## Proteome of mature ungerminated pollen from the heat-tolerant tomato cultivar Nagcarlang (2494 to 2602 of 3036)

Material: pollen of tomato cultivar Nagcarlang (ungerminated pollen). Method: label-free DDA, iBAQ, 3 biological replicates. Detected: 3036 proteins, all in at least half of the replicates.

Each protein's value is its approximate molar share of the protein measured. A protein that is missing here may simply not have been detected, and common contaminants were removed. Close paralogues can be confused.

| gene or accession | description | matched species | amount (ppm) | seen in |
| --- | --- | --- | --- | --- |
| At1g20970 | Solyc05g008780.4.1 Calponin-like domain protein (AHRD V3.3 *-* F4HWC3_ARATH) | Arabidopsis thaliana | 6.7 | 3/3 |
| CTI12_AA326700 | Solyc02g067530.5.1 Oxoglutarate/iron-dependent oxygenase (AHRD V3.11 *** tr | Artemisia annua | 6.6 | 3/3 |
| CQW23_18092 | Solyc07g066030.4.1 Proteasome activator subunit 4 (AHRD V3.3 *** A0A2G2WFP4_CAPBA) | Capsicum baccatum | 6.6 | 3/3 |
| POP2 | Solyc08g022070.3.1 Prolyl oligopeptidase (AHRD V3.3 *** H2D7F1_COFAR) | Coffea arabica | 6.6 | 3/3 |
| LOC100217063 | Solyc07g006180.4.1 Tetratricopeptide repeat (TPR)-like superfamily protein (AHRD V3.11 *** tr | Zea mays | 6.6 | 3/3 |
| At1g16210 | Solyc01g111940.4.1 Coiled-coil protein (AHRD V3.3 *** Q8VYC9_ARATH) | Arabidopsis thaliana | 6.6 | 3/3 |
| LOC109014060 | Solyc02g080340.3.1 Patatin (AHRD V3.3 *** A0A2I4H6Z2_9ROSI) | Juglans regia | 6.5 | 3/3 |
| Solyc08g041710.3.1envelopeglycoproteinB( | Solyc08g041710.3.1 envelope glycoprotein B (AHRD V3.3 *** AT1G80540.1) |  | 6.5 | 3/3 |
| T459_26610 | Solyc10g079110.2.1 1-acyl-sn-glycerol-3-phosphate acyltransferase 2 (AHRD V3.3 *** A0A2G2YP29_CAPAN) | Capsicum annuum | 6.5 | 2/3 |
| T459_31609 | Solyc01g080160.5.1 DUF21 domain-containing protein (AHRD V3.11 *** tr | Capsicum annuum | 6.5 | 3/3 |
| T459_32465 | Solyc01g103440.3.1 Phosphoribosylamine--glycine ligase (AHRD V3.3 *** A0A2G2Y1L3_CAPAN) | Capsicum annuum | 6.5 | 3/3 |
| Solyc08g069030.4.1aminolevulinicaciddehy | Solyc08g069030.4.1 aminolevulinic acid dehydratase |  | 6.4 | 3/3 |
| K4CM00 | Solyc08g067760.5.1 MLO-like protein (AHRD V3.11 *** tr |  | 6.4 | 3/3 |
| CFOL_v3_31615 | Solyc07g007830.5.1 BSD domain-containing protein (AHRD V3.11 *** tr | Cephalotus follicularis | 6.4 | 3/3 |
| T459_13312 | Solyc04g080873.2.1 Xylem cysteine proteinase 1 (AHRD V3.11 *** tr | Capsicum annuum | 6.4 | 3/3 |
| M569_09041 | Solyc08g083300.4.1 Ubiquitin carboxyl-terminal hydrolase (AHRD V3.3 *** S8CLS5_9LAMI) | Genlisea aurea | 6.4 | 3/3 |
| Solyc01g105970.3.1Magnesium-dependentpho | Solyc01g105970.3.1 Magnesium-dependent phosphatase.1 |  | 6.4 | 2/3 |
| Solyc01g098610.4.1glutathionesynthetase2 | Solyc01g098610.4.1 glutathione synthetase 2 |  | 6.4 | 3/3 |
| T459_10345 | Solyc03g114810.3.1 Hexosyltransferase (AHRD V3.3 *** A0A2G3A1X0_CAPAN) | Capsicum annuum | 6.4 | 3/3 |
| Solyc11g012020.2.1EHdomain-containingpro | Solyc11g012020.2.1 EH domain-containing protein.1 |  | 6.4 | 3/3 |
| CTI12_AA193720 | Solyc12g008710.2.1 Insulinase (Peptidase family M16) protein (AHRD V3.3 *** A0A2U1P5D1_ARTAN) | Artemisia annua | 6.3 | 3/3 |
| A0A2G3AZU8 | Solyc06g053800.3.1 60S ribosomal export protein NMD3 (AHRD V3.3 *** A0A2G3AZU8_CAPCH) |  | 6.3 | 3/3 |
| Solyc01g098870.3.1hypotheticalprotein(AH | Solyc01g098870.3.1 hypothetical protein (AHRD V3.3 *-* AT1G54920.2) |  | 6.3 | 3/3 |
| BnaA10g16890D | Solyc10g076650.3.1 BnaA10g16890D protein (AHRD V3.3 *** A0A078HM74_BRANA) | Brassica napus | 6.3 | 3/3 |
| CFOL_v3_06272 | Solyc09g092350.1.1 PMEI domain-containing protein (AHRD V3.3 *-* A0A1Q3B489_CEPFO) | Cephalotus follicularis | 6.3 | 2/3 |
| A4W5I5 | Solyc12g038400.2.1 Acetyl-coenzyme A synthetase (AHRD V3.3 *** A4W5I5_ENT38) |  | 6.3 | 3/3 |
| B6TAE2 | Solyc01g111700.2.1 26S proteasome non-ATPase regulatory subunit 3 (AHRD V3.3 *** B6TAE2_MAIZE) | Zea mays | 6.3 | 3/3 |
| A0A2G3CY71 | Solyc03g112150.1.1 Elongation factor Tu (AHRD V3.3 *** A0A2G3CY71_CAPCH) |  | 6.3 | 3/3 |
| Solyc03g005850.2.1muscleM-lineassemblypr | Solyc03g005850.2.1 muscle M-line assembly protein unc-89 (AHRD V3.3 --* XP_023909195.1) |  | 6.2 | 2/3 |
| HRD1B | Solyc03g096930.4.1 RING/U-box superfamily protein (AHRD V3.3 *** A0A1P8ASM3_ARATH) | Arabidopsis thaliana | 6.2 | 3/3 |
| Solyc03g007110.3.1Clpprotease-relatedpro | Solyc03g007110.3.1 Clp protease-related protein, chloroplastic (AHRD V3.3 *** A0A2G3CW03_CAPCH) |  | 6.2 | 3/3 |
| CTI12_AA211970 | Solyc08g065880.3.1 3-5 exonuclease domain-containing protein (AHRD V3.3 *** A0A2U1N5U9_ARTAN) | Artemisia annua | 6.2 | 3/3 |
| A0A2G2WN11 | Solyc06g083070.3.1 Fimbrin-2 (AHRD V3.3 *** A0A2G2WN11_CAPBA) | Capsicum baccatum | 6.2 | 3/3 |
| A0A2G3CKX6 | Solyc03g034060.4.1 Proline-rich receptor-like protein kinase PERK5 (AHRD V3.3 *** A0A2G3CKX6_CAPCH) |  | 6.2 | 2/3 |
| ACCase-A | Solyc12g056940.2.1 Acetyl CoA carboxylase (AHRD V3.3 *** Q42793_SOYBN) | Glycine max | 6.1 | 3/3 |
| F23M19.1 | Solyc01g103660.4.1 Alpha/beta-Hydrolases superfamily protein (AHRD V3.3 *** Q9XID7_ARATH) | Arabidopsis thaliana | 6.1 | 3/3 |
| BVC80_8973g36 | Solyc03g007000.4.1 Peptidase M48 (AHRD V3.3 *** A0A200PMQ6_9MAGN) | Macleaya cordata | 6.1 | 3/3 |
| T459_21702 | Solyc08g068300.3.1 Coiled-coil domain-containing protein 25 (AHRD V3.3 *** A0A1U8DSI6_CAPAN) | Capsicum annuum | 6.1 | 2/3 |
| Solyc08g015960.3.1AminoacyltRNAsynthasec | Solyc08g015960.3.1 Aminoacyl tRNA synthase complex-interacting multifunctional protein.1 |  | 6.1 | 3/3 |
| CQW23_26957 | Solyc11g069400.2.1 Protein disulfide-isomerase (AHRD V3.3 *** A0A2G2VQ98_CAPBA) | Capsicum baccatum | 6.1 | 2/3 |
| LOC109009989 | Solyc11g005170.2.1 RNA-binding protein 39-like (AHRD V3.3 *** A0A2I4GQQ7_9ROSI) | Juglans regia | 6.1 | 3/3 |
| T459_26959 | Solyc03g070470.1.1 ARF guanine-nucleotide exchange factor GNL2 (AHRD V3.3 *** A0A1U8EYH6_CAPAN) | Capsicum annuum | 6.1 | 3/3 |
| Solyc03g112660.3.1proteinMODIFIEROFSN.1 | Solyc03g112660.3.1 protein MODIFIER OF SN.1 |  | 6 | 3/3 |
| RS41_1 | Solyc11g072340.2.1 Serine/arginine-rich-splicing factor RS40 (AHRD V3.3 *** A0A0N0RI43_NICAT) | Nicotiana attenuata | 6 | 3/3 |
| CTI12_AA248160 | Solyc12g089090.2.1 Protein phosphatase 2C family protein (AHRD V3.3 *** A0A2U1NN53_ARTAN) | Artemisia annua | 6 | 2/3 |
| MNC17.12 | Solyc09g055755.2.1 Myosin heavy chain-like protein (AHRD V3.11 *** tr | Arabidopsis thaliana | 6 | 2/3 |
| Solyc04g082400.3.11 | Solyc04g082400.3.1 1,4-alpha-glucan-branching enzyme (AHRD V3.3 *** GLGB_SOLTU) |  | 6 | 3/3 |
| L195_g005691 | Solyc05g056090.3.1 Transmembrane protein 70 mitochondrial-like (AHRD V3.3 *** A0A2K3P2B6_TRIPR) | Trifolium pratense | 6 | 2/3 |
| Solyc12g056040.1.1endochitinaseA-like(AH | Solyc12g056040.1.1 endochitinase A-like (AHRD V3.3 *** XP_010314523.1) |  | 6 | 3/3 |
| T459_26343 | Solyc10g081610.2.1 Ubiquitin carboxyl-terminal hydrolase 12 (AHRD V3.3 *** A0A2G2YN95_CAPAN) | Capsicum annuum | 6 | 3/3 |
| K4DHE2 | Solyc12g096690.2.1 Cytosolic Fe-S cluster assembly factor NBP35 (AHRD V3.3 *** K4DHE2_SOLLC) |  | 6 | 3/3 |
| A0A1P8B9I4 | Solyc02g063160.5.1 Alpha/beta-Hydrolases superfamily protein (AHRD V3.11 *** tr | Arabidopsis thaliana | 5.9 | 3/3 |
| BVC80_1543g138 | Solyc01g100970.3.1 Peptidase C15 (AHRD V3.3 *** A0A200R1U9_9MAGN) | Macleaya cordata | 5.9 | 2/3 |
| T459_14386 | Solyc04g007610.3.1 Sulfhydryl oxidase (AHRD V3.3 *** A0A2G2ZHI0_CAPAN) | Capsicum annuum | 5.9 | 3/3 |
| CQW23_30627 | Solyc07g022790.4.1 Calcium-transporting ATPase (AHRD V3.3 *** A0A2G2VA10_CAPBA) | Capsicum baccatum | 5.9 | 2/3 |
| MA16_Dca006385 | Solyc10g012160.3.1 Methyltransferase (AHRD V3.3 *** A0A2I0X7P3_9ASPA) | Dendrobium catenatum | 5.9 | 3/3 |
| Solyc01g009050.3.1Molybdopterinbiosynthe | Solyc01g009050.3.1 Molybdopterin biosynthesis protein CN.1 |  | 5.8 | 2/3 |
| A0A2G3DH37 | Solyc01g068240.3.1 Ubiquitin carboxyl-terminal hydrolase 24 (AHRD V3.3 *** A0A2G3DH37_CAPCH) |  | 5.8 | 2/3 |
| Q5F1U6 | Solyc11g011960.2.1 UTP--glucose-1-phosphate uridylyltransferase (AHRD V3.3 *** Q5F1U6_SOLTU) | Solanum lycopersicum | 5.8 | 3/3 |
| A0A2G3B9P3 | Solyc11g044460.3.1 Proline-rich receptor-like protein kinase PERK7 (AHRD V3.3 *** A0A2G3B9P3_CAPCH) |  | 5.8 | 3/3 |
| T459_29005 | Solyc07g008820.3.1 Protein trichome birefringence-like 15 (AHRD V3.3 *** A0A1U8ETR8_CAPAN) | Capsicum annuum | 5.8 | 3/3 |
| CTI12_AA024870 | Solyc01g096700.4.1 DnaJ domain-containing protein (AHRD V3.3 *-* A0A2U1QIS2_ARTAN) | Artemisia annua | 5.8 | 3/3 |
| CQW23_07019 | Solyc05g051970.5.1 Alpha-ketoglutarate-dependent dioxygenase alkB-like protein 2 (AHRD V3.11 *** tr | Capsicum baccatum | 5.8 | 3/3 |
| At3g62010 | Solyc01g068590.4.1 Metal ion-binding protein (AHRD V3.3 *** F4IX22_ARATH) | Arabidopsis thaliana | 5.8 | 3/3 |
| A0A2G3CC26 | Solyc08g078880.3.1 Cation/H(+) antiporter 15 (AHRD V3.3 *** A0A2G3CC26_CAPCH) |  | 5.7 | 3/3 |
| A0A2G3CHF8 | Solyc05g052840.1.1 Tubulin-folding cofactor C (AHRD V3.3 *** A0A2G3CHF8_CAPCH) |  | 5.7 | 2/3 |
| Solyc03g025530.3.1oxidoreductase/transit | Solyc03g025530.3.1 oxidoreductase/transition metal ion-binding protein (AHRD V3.3 *** AT5G52410.3) |  | 5.7 | 3/3 |
| KFL_000050340 | Solyc08g074270.4.1 Photolyase/cryptochrome dash (AHRD V3.3 *** A0A1Y1HMX6_KLENI) | Klebsormidium nitens | 5.7 | 3/3 |
| Solyc04g078820.4.1annexin7 | Solyc04g078820.4.1 annexin 7 |  | 5.7 | 3/3 |
| OTU5 | OVARIAN TUMOR DOMAIN-containing deubiquitinating enzyme 5 | Arabidopsis thaliana | 5.7 | 3/3 |
| K4D5U7 | Solyc11g011420.3.1 Peptidylprolyl isomerase (AHRD V3.3 *** K4D5U7_SOLLC) |  | 5.7 | 3/3 |
| GA_TR11154_c1_g1_i1_g.36026 | Solyc03g032050.5.1 Ras-related protein Rab-11A (AHRD V3.11 *** tr | Noccaea caerulescens | 5.7 | 3/3 |
| CNGC6 | Solyc03g116850.3.1 Cyclic nucleotide-gated channel 6 (AHRD V3.3 *** A0A1P8AYC4_ARATH) | Arabidopsis thaliana | 5.6 | 3/3 |
| L195_g017452 | Solyc05g012460.5.1 COBW domain-containing protein (AHRD V3.11 *** tr | Trifolium pratense | 5.6 | 2/3 |
| CTI12_AA509830 | Solyc01g080400.3.1 Protein phosphatase 2C family protein (AHRD V3.3 *** A0A2U1LBE2_ARTAN) | Artemisia annua | 5.6 | 3/3 |
| CTI12_AA190340 | Solyc11g020850.3.1 Zein-binding domain-containing protein (AHRD V3.3 *** A0A2U1P5H2_ARTAN) | Artemisia annua | 5.6 | 3/3 |
| At4g14368 | Solyc03g005590.2.1 Regulator of chromosome condensation (RCC1) family protein (AHRD V3.3 *** A0A1P8B4Z7_ARATH) | Arabidopsis thaliana | 5.6 | 3/3 |
| Solyc01g098090.3.1meloidogyne-inducedgia | Solyc01g098090.3.1 meloidogyne-induced giant cell protein DB214 |  | 5.6 | 3/3 |
| L195_g001579 | Solyc10g078480.2.1 Chitobiosyldiphosphodolichol beta-mannosyltransferase-like protein (AHRD V3.3 *** A0A2K3NQ36_TRIPR) | Trifolium pratense | 5.6 | 3/3 |
| C1881_07485 | Solyc08g066640.3.1 YebC/PmpR family DNA-binding transcriptional regulator (AHRD V3.3 *** A0A369LDE1_9ACTN) | Slackia isoflavoniconvertens | 5.6 | 2/3 |
| Q9LZE4 | Solyc09g008310.3.1 Phosphoadenosine phosphosulfate (PAPS) reductase family protein (AHRD V3.3 *** Q9LZE4_ARATH) |  | 5.5 | 3/3 |
| MP_TR18654_c0_g1_i1_g.53203 | Solyc07g041870.3.1 Tubulin--tyrosine ligase-like protein 12 (AHRD V3.3 *** A0A1J3IML6_NOCCA) | Noccaea caerulescens | 5.5 | 3/3 |
| A0A2G3C800 | Solyc06g065840.3.1 Trafficking protein particle complex II-specific subunit-like protein (AHRD V3.3 *** A0A2G3C800_CAPCH) |  | 5.5 | 3/3 |
| MNB8.11 | Solyc03g083010.3.1 Alpha/beta-Hydrolases superfamily protein (AHRD V3.3 *** Q9LVU7_ARATH) | Arabidopsis thaliana | 5.5 | 3/3 |
| At2g35820 | Solyc10g005830.3.1 Ureidoglycolate hydrolase (AHRD V3.3 *** A0A1P8B223_ARATH) | Arabidopsis thaliana | 5.5 | 2/3 |
| DM860_010379 | Solyc09g008510.1.1 Glycosyltransferase (AHRD V3.3 *** A0A328E5E5_9ASTE) | Cuscuta australis | 5.5 | 3/3 |
| A0A2G3C7E4 | Solyc06g060630.1.1 Cation/H(+) antiporter 15 (AHRD V3.3 *** A0A2G3C7E4_CAPCH) |  | 5.5 | 3/3 |
| T459_04592 | Solyc03g095410.3.1 Exocyst complex component SEC10 (AHRD V3.3 *** A0A1U8FT20_CAPAN) | Capsicum annuum | 5.4 | 3/3 |
| A0A2G3CDP5 | Solyc04g015200.3.1 ATP-dependent 6-phosphofructokinase (AHRD V3.3 *** A0A2G3CDP5_CAPCH) |  | 5.4 | 3/3 |
| A0A2G3D8Z1 | Solyc02g089260.4.1 Auxin transport protein BIG (AHRD V3.3 *** A0A2G3D8Z1_CAPCH) |  | 5.4 | 3/3 |
| Solyc01g087250.3.1carotenoidcleavagediox | Solyc01g087250.3.1 carotenoid cleavage dioxygenase 1A |  | 5.4 | 3/3 |
| Solyc11g033282.1.1Noexineformation.1 | Solyc11g033282.1.1 No exine formation.1 |  | 5.4 | 3/3 |
| Solyc09g015930.3.1RNAhelicaseDEAD28 | Solyc09g015930.3.1 RNA helicase DEAD28 |  | 5.4 | 3/3 |
| CQW23_07004 | Solyc03g096070.3.1 Phosphoinositide phospholipase C (AHRD V3.3 *** A0A2G2X4X9_CAPBA) | Capsicum baccatum | 5.4 | 3/3 |
| MP_TR4990_c0_g1_i1_g.13787 | Solyc02g065660.4.1 WPP domain-interacting tail-anchored protein 2 (AHRD V3.3 *** A0A1J3JZ59_NOCCA) | Noccaea caerulescens | 5.4 | 3/3 |
| At1g67850 | Solyc11g069550.1.1 Lysine ketoglutarate reductase trans-splicing protein (DUF707) (AHRD V3.3 *** A0A1P8AMP7_ARATH) | Arabidopsis thaliana | 5.4 | 2/3 |
| CQW23_14438 | Solyc06g053780.5.1 Protein WVD2-like 1 (AHRD V3.11 *** tr | Capsicum baccatum | 5.4 | 3/3 |
| A0A1U8EIK4 | Solyc04g008010.4.1 Protein VAC14-like protein (AHRD V3.3 *** A0A2G3CFD6_CAPCH) | Capsicum annuum | 5.4 | 3/3 |
| ARALYDRAFT_919378 | Solyc10g054050.3.1 Kinase family protein (AHRD V3.3 *** D7MUJ9_ARALL) | Arabidopsis lyrata | 5.3 | 3/3 |
| CTI12_AA148900 | Solyc06g051380.3.1 Transducin family protein / WD-40 repeat family protein (AHRD V3.3 *** A0A2U1PI35_ARTAN) | Artemisia annua | 5.3 | 3/3 |
| T459_04487 | Solyc12g017910.2.1 Potassium transporter (AHRD V3.3 *** A0A2G3A576_CAPAN) | Capsicum annuum | 5.3 | 3/3 |
| TorRG33x02_137290 | Solyc12g094590.2.1 O-fucosyltransferase (AHRD V3.3 *** A0A2P5EY47_TREOI) | Trema orientale | 5.3 | 2/3 |
| Solyc06g072590.4.1Unknownprotein | Solyc06g072590.4.1 Unknown protein |  | 5.3 | 3/3 |
| ACMD2_03911 | Solyc04g054830.4.1 Type I inositol polyphosphate 5-phosphatase 5 (AHRD V3.3 *-* A0A199V5W7_ANACO) | Ananas comosus | 5.3 | 3/3 |
| T459_30464 | Solyc12g056520.3.1 Exocyst complex component SEC5B (AHRD V3.3 *** A0A1U8F6Y7_CAPAN) | Capsicum annuum | 5.3 | 3/3 |
| CQW23_10601 | Solyc04g076620.4.1 E3 ubiquitin-protein ligase UPL2 (AHRD V3.3 *** A0A2G2X032_CAPBA) | Capsicum baccatum | 5.3 | 3/3 |
| CTI12_AA136350 | Solyc03g033380.3.1 SPla/RYanodine receptor (SPRY) domain-containing protein (AHRD V3.3 *** A0A2U1PMW4_ARTAN) | Artemisia annua | 5.3 | 3/3 |
| CFOL_v3_20716 | Solyc01g111770.2.1 DUF616 domain-containing protein (AHRD V3.3 *** A0A1Q3CAK1_CEPFO) | Cephalotus follicularis | 5.3 | 3/3 |
| At5g04610 | Solyc11g007820.1.1 S-adenosyl-L-methionine-dependent methyltransferases superfamily protein (AHRD V3.3 *** F4JWB9_ARATH) | Arabidopsis thaliana | 5.3 | 3/3 |